**Arabidopsis thaliana ARC6 – Protein ACCUMULATION AND REPLICATION OF CHLOROPLASTS 6, chloroplastic**

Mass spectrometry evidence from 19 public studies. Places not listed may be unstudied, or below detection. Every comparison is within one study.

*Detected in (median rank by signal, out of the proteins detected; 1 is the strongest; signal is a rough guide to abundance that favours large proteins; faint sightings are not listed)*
- leaf — no. 1700 of 3500 (2 studies, 1500 to 1800)
- shoot — no. 2100 of 5200 (4 studies, 1600 to 3900)
- whole plant — no. 2400 of 4300 (3 studies, 2000 to 4000)
- seed — no. 3300 of 7800 (1 study)
- cell suspension culture — no. 2700 of 4800 (1 study)
- seedling — no. 2900 of 4900 (7 studies, 1700 to 3300)

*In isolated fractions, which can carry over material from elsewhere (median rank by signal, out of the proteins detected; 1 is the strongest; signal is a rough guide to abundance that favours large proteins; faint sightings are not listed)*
- seed, polysomes — no. 1100 of 5300 (1 study)

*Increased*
- seedlings of Arabidopsis thaliana Col-0; clpc1 mutant vs wild type: 4.8× (n=3)
- seedlings of Arabidopsis thaliana Col-0; gun1-101 clpc1 double mutant (20 days) vs wild type (11 days): 4.1× (n=3)